== GGPS1 Geranylgeranyl diphosphate synthase 1 in Equus caballus ==

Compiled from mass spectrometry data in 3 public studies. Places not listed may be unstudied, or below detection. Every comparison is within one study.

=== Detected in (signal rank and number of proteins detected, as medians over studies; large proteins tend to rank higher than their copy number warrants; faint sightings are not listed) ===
• myofibroblasts; rank 1200 of 3200 (1 study)
• endometrium; rank 1300 of 2000 (1 study)
• right atrium; rank 3200 of 4800 (1 study)